== Proteins of the apical epithelial layer in human small intestinal biopsies from treated coeliac disease [1-221 of 886] ==

The apical epithelial cell layer was cut by laser capture microdissection from formalin-fixed, paraffin-embedded small intestinal biopsies of adults with coeliac disease kept in remission on a gluten-free diet. Biopsies were taken before and after a 14-day oral gluten challenge, and patients were later grouped by whether their mucosa responded strongly to gluten. Here all of these samples are pooled to describe what this epithelial layer contains.

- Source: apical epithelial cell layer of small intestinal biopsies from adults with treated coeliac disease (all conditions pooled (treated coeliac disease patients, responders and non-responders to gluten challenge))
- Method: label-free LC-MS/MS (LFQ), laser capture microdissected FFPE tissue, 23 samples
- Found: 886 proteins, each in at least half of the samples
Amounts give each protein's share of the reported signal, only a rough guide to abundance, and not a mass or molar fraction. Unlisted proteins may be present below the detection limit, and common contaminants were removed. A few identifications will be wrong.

- ACTB Actin, cytoplasmic 1 [P60709]; 64000 ppm
- H2BC9/H2BC18/H2BC14/… Histone H2B type 1-H [Q93079]; 62000 ppm
- KRT8 Keratin, type II cytoskeletal 8 [P05787]; 36000 ppm
- KRT20 Keratin, type I cytoskeletal 20 [P35900]; 33000 ppm
- ATP5F1B ATP synthase F(1) complex subunit beta, mitochondrial [P06576]; 30000 ppm
- ATP5F1A ATP synthase F(1) complex subunit alpha, mitochondrial [P25705]; 22000 ppm
- FABP1 Fatty acid-binding protein, liver [P07148]; 19000 ppm
- CBR1 Carbonyl reductase [NADPH] 1 [P16152]; 18000 ppm
- TUBA1B/TUBA1A/TUBA1C/… Tubulin alpha-1B chain [P68363]; 16000 ppm
- H4C1 Histone H4 [P62805]; 14000 ppm
- ALDOB Fructose-bisphosphate aldolase B [P05062]; 14000 ppm
- PCK2 Phosphoenolpyruvate carboxykinase [GTP], mitochondrial [Q16822]; 13000 ppm
- KRT19 Keratin, type I cytoskeletal 19 [P08727]; 12000 ppm
- TKFC Triokinase/FMN cyclase [Q3LXA3]; 12000 ppm
- ACSL5 Long-chain-fatty-acid--CoA ligase 5 [Q9ULC5]; 10000 ppm
- MYH14 Myosin-14 [Q7Z406]; 9500 ppm
- RBP2 Retinol-binding protein 2 [P50120]; 9100 ppm
- ATP1A1 Sodium/potassium-transporting ATPase subunit alpha-1 [P05023]; 8600 ppm
- CFL1 Cofilin-1 [P23528]; 8500 ppm
- VIL1 Villin-1 [P09327]; 8400 ppm
- AKR1B10 Aldo-keto reductase family 1 member B10 [O60218]; 8300 ppm
- HADHA Trifunctional enzyme subunit alpha, mitochondrial [P40939]; 8100 ppm
- HSPD1 60 kDa heat shock protein, mitochondrial [P10809]; 7900 ppm
- GAPDH Glyceraldehyde-3-phosphate dehydrogenase [P04406]; 7400 ppm
- H2AZ2/H2AZ1 Histone H2A.V [Q71UI9]; 6900 ppm
- KRT18 Keratin, type I cytoskeletal 18 [P05783]; 6600 ppm
- MT-CO2 Cytochrome c oxidase subunit 2 [P00403]; 6400 ppm
- FBP1 Fructose-1,6-bisphosphatase 1 [P09467]; 6400 ppm
- MTTP Microsomal triglyceride transfer protein large subunit [P55157]; 6100 ppm
- HSPA5 Endoplasmic reticulum chaperone BiP [P11021]; 5700 ppm
- P4HB Protein disulfide-isomerase [P07237]; 5700 ppm
- ANXA2/ANXA2P2 Annexin A2 [P07355]; 5600 ppm
- ACADVL Very long-chain specific acyl-CoA dehydrogenase, mitochondrial [P49748]; 5600 ppm
- ENO1 Alpha-enolase [P06733]; 5600 ppm
- H3C15/H3-3A/H3C1/… Histone H3.2 [Q71DI3]; 5400 ppm
- TUBB4B/TUBB4A Tubulin beta-4B chain [P68371]; 5400 ppm
- PKM Pyruvate kinase PKM [P14618]; 5300 ppm
- CPS1 Carbamoyl-phosphate synthase [ammonia], mitochondrial [P31327]; 5300 ppm
- ANXA4 Annexin A4 [P09525]; 5200 ppm
- ACAA1 3-ketoacyl-CoA thiolase, peroxisomal [P09110]; 5100 ppm
- PDIA3 Protein disulfide-isomerase A3 [P30101]; 5000 ppm
- MDH2 Malate dehydrogenase, mitochondrial [P40926]; 5000 ppm
- HSPA8 Heat shock cognate 71 kDa protein [P11142]; 4800 ppm
- FLNB Filamin-B [O75369]; 4800 ppm
- ECH1 Delta(3,5)-Delta(2,4)-dienoyl-CoA isomerase, mitochondrial [Q13011]; 4500 ppm
- LDHA L-lactate dehydrogenase A chain [P00338]; 4300 ppm
- UBA52/RPS27A/UBB/… Ubiquitin-ribosomal protein eL40 fusion protein [P62987]; 4200 ppm
- TUBB Tubulin beta chain [P07437]; 4100 ppm
- ACAA2 3-ketoacyl-CoA thiolase, mitochondrial [P42765]; 4100 ppm
- PHB1 Prohibitin 1 [P35232]; 4000 ppm
- SLC25A5 ADP/ATP translocase 2 [P05141]; 3900 ppm
- FABP2 Fatty acid-binding protein, intestinal [P12104]; 3800 ppm
- MYH9 Myosin-9 [P35579]; 3800 ppm
- ALDH1A1 Aldehyde dehydrogenase 1A1 [P00352]; 3700 ppm
- HSD17B4 Peroxisomal multifunctional enzyme type 2 [P51659]; 3700 ppm
- PRDX1 Peroxiredoxin-1 [Q06830]; 3600 ppm
- UBA1 Ubiquitin-like modifier-activating enzyme 1 [P22314]; 3500 ppm
- CKMT1A Creatine kinase U-type, mitochondrial [P12532]; 3400 ppm
- SI Sucrase-isomaltase, intestinal [P14410]; 3300 ppm
- HSPA9 Stress-70 protein, mitochondrial [P38646]; 3200 ppm
- CAT Catalase [P04040]; 3000 ppm
- PGK1 Phosphoglycerate kinase 1 [P00558]; 3000 ppm
- ACO2 Aconitate hydratase, mitochondrial [Q99798]; 2900 ppm
- HSPB1 Heat shock protein beta-1 [P04792]; 2800 ppm
- FCGBP IgGFc-binding protein [Q9Y6R7]; 2800 ppm
- HNRNPC Heterogeneous nuclear ribonucleoproteins C1/C2 [P07910]; 2800 ppm
- APOA4 Apolipoprotein A-IV [P06727]; 2700 ppm
- H1-2 Histone H1.2 [P16403]; 2700 ppm
- CNDP2 Cytosolic non-specific dipeptidase [Q96KP4]; 2600 ppm
- PLEC Plectin [Q15149]; 2500 ppm
- EEF1A1P5/EEF1A1/EEF1A2 Putative elongation factor 1-alpha-like 3 [Q5VTE0]; 2500 ppm
- HMGCS2 Hydroxymethylglutaryl-CoA synthase, mitochondrial [P54868]; 2500 ppm
- CLTC Clathrin heavy chain 1 [Q00610]; 2400 ppm
- NHERF1 Na(+)/H(+) exchange regulatory cofactor NHE-RF1 [O14745]; 2400 ppm
- HSP90B1 Endoplasmin [P14625]; 2400 ppm
- UQCRC1 Cytochrome b-c1 complex subunit 1, mitochondrial [P31930]; 2300 ppm
- AGR2 Anterior gradient protein 2 homolog [O95994]; 2300 ppm
- ACTN4 Alpha-actinin-4 [O43707]; 2300 ppm
- HADHB Trifunctional enzyme subunit beta, mitochondrial [P55084]; 2300 ppm
- AKR7A3 Aldo-keto reductase family 7 member A3 [O95154]; 2300 ppm
- ACY1 Aminoacylase-1 [Q03154]; 2100 ppm
- LMNA Prelamin-A/C [P02545]; 2100 ppm
- EEF2 Elongation factor 2 [P13639]; 2100 ppm
- TPI1 Triosephosphate isomerase [P60174]; 2100 ppm
- PPIA Peptidyl-prolyl cis-trans isomerase A [P62937]; 2100 ppm
- RPL23A Large ribosomal subunit protein uL23 [P62750]; 2000 ppm
- CLCA1 Calcium-activated chloride channel regulator 1 [A8K7I4]; 2000 ppm
- TXN Thioredoxin [P10599]; 1900 ppm
- PDIA6 Protein disulfide-isomerase A6 [Q15084]; 1900 ppm
- H1-5 Histone H1.5 [P16401]; 1900 ppm
- MPST 3-mercaptopyruvate sulfurtransferase [P25325]; 1800 ppm
- ALDH2 Aldehyde dehydrogenase, mitochondrial [P05091]; 1800 ppm
- OAT Ornithine aminotransferase, mitochondrial [P04181]; 1800 ppm
- SDHA Succinate dehydrogenase [ubiquinone] flavoprotein subunit, mitochondrial [P31040]; 1800 ppm
- CCT2 T-complex protein 1 subunit beta [P78371]; 1800 ppm
- JUP Junction plakoglobin [P14923]; 1800 ppm
- RPN1 Dolichyl-diphosphooligosaccharide--protein glycosyltransferase subunit 1 [P04843]; 1700 ppm
- ETFB Electron transfer flavoprotein subunit beta [P38117]; 1700 ppm
- LGALS3 Galectin-3 [P17931]; 1700 ppm
- SULT1A4/SULT1A3 Sulfotransferase 1A4 [P0DMN0]; 1700 ppm
- PDLIM1 PDZ and LIM domain protein 1 [O00151]; 1700 ppm
- MISP Mitotic interactor and substrate of PLK1 [Q8IVT2]; 1600 ppm
- CES2 Cocaine esterase [O00748]; 1600 ppm
- MYO1A Unconventional myosin-Ia [Q9UBC5]; 1600 ppm
- HNRNPA2B1 Heterogeneous nuclear ribonucleoproteins A2/B1 [P22626]; 1600 ppm
- GANAB Neutral alpha-glucosidase AB [Q14697]; 1600 ppm
- UQCRFS1/UQCRFS1P1 Cytochrome b-c1 complex subunit Rieske, mitochondrial [P47985]; 1600 ppm
- RPSA Small ribosomal subunit protein uS2 [P08865]; 1600 ppm
- VCP Transitional endoplasmic reticulum ATPase [P55072]; 1600 ppm
- MVP Major vault protein [Q14764]; 1600 ppm
- PLS1 Plastin-1 [Q14651]; 1500 ppm
- COX5B Cytochrome c oxidase subunit 5B, mitochondrial [P10606]; 1500 ppm
- TUFM Elongation factor Tu, mitochondrial [P49411]; 1500 ppm
- PRDX2 Peroxiredoxin-2 [P32119]; 1500 ppm
- HSP90AB1 Heat shock protein HSP 90-beta [P08238]; 1500 ppm
- EPPK1 Epiplakin [P58107]; 1400 ppm
- OGDH 2-oxoglutarate dehydrogenase complex component E1 [Q02218]; 1400 ppm
- GSTA1/GSTA3 Glutathione S-transferase A1 [P08263]; 1400 ppm
- PFN1 Profilin-1 [P07737]; 1400 ppm
- MUC13 Mucin-13 [Q9H3R2]; 1400 ppm
- GALK1 Galactokinase [P51570]; 1400 ppm
- TYMP Thymidine phosphorylase [P19971]; 1400 ppm
- PHB2 Prohibitin-2 [Q99623]; 1300 ppm
- SUCLG2 Succinate--CoA ligase [GDP-forming] subunit beta, mitochondrial [Q96I99]; 1300 ppm
- TST Thiosulfate sulfurtransferase [Q16762]; 1300 ppm
- LASP1 LIM and SH3 domain protein 1 [Q14847]; 1300 ppm
- ACAT1 Acetyl-CoA acetyltransferase, mitochondrial [P24752]; 1300 ppm
- CLIC1 Chloride intracellular channel protein 1 [O00299]; 1300 ppm
- DLST Dihydrolipoyllysine-residue succinyltransferase component of 2-oxoglutarate dehydrogenase complex, mitochondrial [P36957]; 1300 ppm
- UQCRC2 Cytochrome b-c1 complex subunit 2, mitochondrial [P22695]; 1300 ppm
- EHHADH Peroxisomal bifunctional enzyme [Q08426]; 1300 ppm
- HSPA1B/HSPA1A Heat shock 70 kDa protein 1B [P0DMV9]; 1300 ppm
- HNRNPU Heterogeneous nuclear ribonucleoprotein U [Q00839]; 1300 ppm
- COX5A Cytochrome c oxidase subunit 5A, mitochondrial [P20674]; 1200 ppm
- PLIN3 Perilipin-3 [O60664]; 1200 ppm
- PFKL ATP-dependent 6-phosphofructokinase, liver type [P17858]; 1200 ppm
- REEP6 Receptor expression-enhancing protein 6 [Q96HR9]; 1200 ppm
- AHNAK Neuroblast differentiation-associated protein AHNAK [Q09666]; 1200 ppm
- SEC22B Vesicle-trafficking protein SEC22b [O75396]; 1200 ppm
- AK2 Adenylate kinase 2, mitochondrial [P54819]; 1200 ppm
- EPS8L2 Epidermal growth factor receptor kinase substrate 8-like protein 2 [Q9H6S3]; 1200 ppm
- DSP Desmoplakin [P15924]; 1200 ppm
- EIF4A2 Eukaryotic initiation factor 4A-II [Q14240]; 1100 ppm
- OTC Ornithine transcarbamylase, mitochondrial [P00480]; 1100 ppm
- MYL6 Myosin light polypeptide 6 [P60660]; 1100 ppm
- VIM Vimentin [P08670]; 1100 ppm
- AKR1C3 Aldo-keto reductase family 1 member C3 [P42330]; 1100 ppm
- ALDOA Fructose-bisphosphate aldolase A [P04075]; 1100 ppm
- GDI2 Rab GDP dissociation inhibitor beta [P50395]; 1100 ppm
- TKT Transketolase [P29401]; 1100 ppm
- CAP1 Adenylyl cyclase-associated protein 1 [Q01518]; 1100 ppm
- SYNE1 Nesprin-1 [Q8NF91]; 1100 ppm
- COPA Coatomer subunit alpha [P53621]; 1100 ppm
- DYNC1H1 Cytoplasmic dynein 1 heavy chain 1 [Q14204]; 1100 ppm
- APRT Adenine phosphoribosyltransferase [P07741]; 1100 ppm
- ATP5F1C ATP synthase F(1) complex subunit gamma, mitochondrial [P36542]; 1000 ppm
- HNRNPK Heterogeneous nuclear ribonucleoprotein K [P61978]; 1000 ppm
- ATP5PD ATP synthase peripheral stalk subunit d, mitochondrial [O75947]; 1000 ppm
- PEBP1 Phosphatidylethanolamine-binding protein 1 [P30086]; 1000 ppm
- LGALS4 Galectin-4 [P56470]; 1000 ppm
- MAOA Amine oxidase [flavin-containing] A [P21397]; 980 ppm
- NAPRT Nicotinate phosphoribosyltransferase [Q6XQN6]; 980 ppm
- SLC27A4 Long-chain fatty acid transport protein 4 [Q6P1M0]; 980 ppm
- CA2 Carbonic anhydrase 2 [P00918]; 970 ppm
- AKR1A1 Aldo-keto reductase family 1 member A1 [P14550]; 960 ppm
- PCBP1 Poly(rC)-binding protein 1 [Q15365]; 960 ppm
- GSTP1 Glutathione S-transferase P [P09211]; 950 ppm
- SLC25A3 Solute carrier family 25 member 3 [Q00325]; 950 ppm
- HIGD1A HIG1 domain family member 1A, mitochondrial [Q9Y241]; 950 ppm
- TLN1 Talin-1 [Q9Y490]; 950 ppm
- ACADM Medium-chain specific acyl-CoA dehydrogenase, mitochondrial [P11310]; 920 ppm
- SERPINB1 Leukocyte elastase inhibitor [P30740]; 920 ppm
- NDUFA13 NADH dehydrogenase [ubiquinone] 1 alpha subcomplex subunit 13 [Q9P0J0]; 920 ppm
- CTNNB1 Catenin beta-1 [P35222]; 910 ppm
- NIPSNAP1 Protein NipSnap homolog 1 [Q9BPW8]; 900 ppm
- TPM4 Tropomyosin alpha-4 chain [P67936]; 880 ppm
- DLD Dihydrolipoyl dehydrogenase, mitochondrial [P09622]; 880 ppm
- ACOX1 Peroxisomal acyl-coenzyme A oxidase 1 [Q15067]; 870 ppm
- ATP5F1D ATP synthase F(1) complex subunit delta, mitochondrial [P30049]; 870 ppm
- CAPZA2 F-actin-capping protein subunit alpha-2 [P47755]; 860 ppm
- H1-4 Histone H1.4 [P10412]; 850 ppm
- PSMA2 Proteasome subunit alpha type-2 [P25787]; 830 ppm
- ARHGDIA Rho GDP-dissociation inhibitor 1 [P52565]; 830 ppm
- YWHAZ 14-3-3 protein zeta/delta [P63104]; 820 ppm
- GOT1 Aspartate aminotransferase, cytoplasmic [P17174]; 820 ppm
- SELENBP1 Methanethiol oxidase [Q13228]; 810 ppm
- TAGLN2 Transgelin-2 [P37802]; 800 ppm
- EZR Ezrin [P15311]; 800 ppm
- ANXA5 Annexin A5 [P08758]; 780 ppm
- ECHS1 Enoyl-CoA hydratase, mitochondrial [P30084]; 770 ppm
- NDUFS1 NADH-ubiquinone oxidoreductase 75 kDa subunit, mitochondrial [P28331]; 770 ppm
- HNRNPA1 Heterogeneous nuclear ribonucleoprotein A1 [P09651]; 770 ppm
- ADA Adenosine deaminase [P00813]; 770 ppm
- VDAC1 Non-selective voltage-gated ion channel VDAC1 [P21796]; 760 ppm
- HNRNPF Heterogeneous nuclear ribonucleoprotein F [P52597]; 760 ppm
- PGAM1/PGAM4 Phosphoglycerate mutase 1 [P18669]; 760 ppm
- ETFDH Electron transfer flavoprotein-ubiquinone oxidoreductase, mitochondrial [Q16134]; 760 ppm
- COL6A3 Collagen alpha-3(VI) chain [P12111]; 750 ppm
- ARPC4 Actin-related protein 2/3 complex subunit 4 [P59998]; 750 ppm
- AIFM1 Apoptosis-inducing factor 1, mitochondrial [O95831]; 750 ppm
- SULT1B1 Sulfotransferase 1B1 [O43704]; 740 ppm
- DECR1 2,4-dienoyl-CoA reductase [(3E)-enoyl-CoA-producing], mitochondrial [Q16698]; 740 ppm
- CPT1A Carnitine O-palmitoyltransferase 1, liver isoform [P50416]; 740 ppm
- BDH2 Dehydrogenase/reductase SDR family member 6 [Q9BUT1]; 730 ppm
- EFHD2 EF-hand domain-containing protein D2 [Q96C19]; 720 ppm
- EPHX2 Bifunctional epoxide hydrolase 2 [P34913]; 710 ppm
- SPTBN1 Spectrin beta chain, non-erythrocytic 1 [Q01082]; 710 ppm
- DDOST Dolichyl-diphosphooligosaccharide--protein glycosyltransferase 48 kDa subunit [P39656]; 710 ppm
- ALDH9A1 4-trimethylaminobutyraldehyde dehydrogenase [P49189]; 710 ppm
- RPL7 Large ribosomal subunit protein uL30 [P18124]; 700 ppm
- COX6C Cytochrome c oxidase subunit 6C [P09669]; 700 ppm
- MUC2 Mucin-2 [Q02817]; 700 ppm
- LMO7 LIM domain only protein 7 [Q8WWI1]; 680 ppm
- ANPEP Aminopeptidase N [P15144]; 680 ppm
- PSMA6 Proteasome subunit alpha type-6 [P60900]; 680 ppm
- HNRNPM Heterogeneous nuclear ribonucleoprotein M [P52272]; 680 ppm
- NDUFA2 NADH dehydrogenase [ubiquinone] 1 alpha subcomplex subunit 2 [O43678]; 670 ppm
- ACO1 Cytoplasmic aconitate hydratase [P21399]; 670 ppm
- LCT Lactase/phlorizin hydrolase [P09848]; 670 ppm
- ATP5ME ATP synthase F(0) complex subunit e, mitochondrial [P56385]; 670 ppm
- ATP5PO ATP synthase peripheral stalk subunit OSCP, mitochondrial [P48047]; 660 ppm

Absorptive enterocyte proteins stand out near the top, including the lipid- and retinol-handling FABP1, RBP2, MTTP and ACSL5, the brush-border actin-bundler villin-1 and the intestinal keratin KRT20. Fructose-metabolising and gluconeogenic enzymes (ALDOB, TKFC, FBP1, PCK2) also rank highly, consistent with the metabolic role of villus enterocytes. The pooled samples include biopsies taken from the same patients before and after challenge, so they come from fewer individuals than the number of samples.